# Pseudomonas aeruginosa PA1662, Probable ClpA/B-type protease

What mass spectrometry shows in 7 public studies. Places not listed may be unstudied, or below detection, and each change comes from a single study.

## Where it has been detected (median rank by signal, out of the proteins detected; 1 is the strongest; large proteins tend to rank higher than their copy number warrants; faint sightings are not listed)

cultured cells — #970 of 3500 (6 studies, 620 to 2300)
cultured cells (Pseudomonas aeruginosa with Pseudomonas phage WCHPA-P1) — #1500 of 3400 (1 study)

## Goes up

aztreonam (4 h) vs untreated 4 h control, in Pseudomonas aeruginosa clinical isolate LESB58 grown in cation-adjusted Mueller-Hinton broth: 2.4× (n=4)
carbenicillin (4 h) vs untreated 4 h control, in Pseudomonas aeruginosa clinical isolate LESB58 grown in cation-adjusted Mueller-Hinton broth: 2.5× (n=4)
carbenicillin (4 h) vs untreated 4 h control, in Pseudomonas aeruginosa clinical isolate LESlike1 grown in cation-adjusted Mueller-Hinton broth: 3.5× (n=4)

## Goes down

oxaborole-resistant mutant 5 vs wild type, in Pseudomonas aeruginosa cultured in LB medium to early stationary phase: 2× (n=4)
oxaborole-resistant mutant 7 vs wild type, in Pseudomonas aeruginosa cultured in LB medium to early stationary phase: 2.1× (n=4)
oxaborole-resistant mutant 10 vs wild type, in Pseudomonas aeruginosa cultured in LB medium to early stationary phase: 1.9× (n=4)
oxaborole-resistant mutant 11 vs wild type, in Pseudomonas aeruginosa cultured in LB medium to early stationary phase: 2.4× (n=4)